== Gallus gallus SRSF7 – Uncharacterized protein [A0A1D5PX32] ==

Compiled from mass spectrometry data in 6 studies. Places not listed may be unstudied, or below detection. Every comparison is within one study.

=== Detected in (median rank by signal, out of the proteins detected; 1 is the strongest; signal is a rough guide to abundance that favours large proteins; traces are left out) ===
DT40 cells [#210 of 6100 (1 study)]
chondrogenic micromass culture [#220 of 5900 (1 study)]
midbrain [#790 of 5800 (1 study)]
embryonic fibroblasts [#1600 of 2300 (1 study)]

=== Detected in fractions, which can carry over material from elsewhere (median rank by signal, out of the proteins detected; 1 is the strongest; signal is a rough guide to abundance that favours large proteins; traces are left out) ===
DT40 cells, chromatin [#35 of 4200 (1 study)]

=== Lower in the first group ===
chondrogenic micromass cultures from chicken embryonic limb bud chondroprogenitor cells | day 6 vs day 1 of chondrogenic culture | 1.6× (n=3)

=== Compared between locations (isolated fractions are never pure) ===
Gallus gallus embryo cells | migrasomes (collagen) vs cell body | 2.3× lower (n=3)
Gallus gallus embryo cells | migrasomes (trypsin) vs cell body | 2.6× lower (n=2)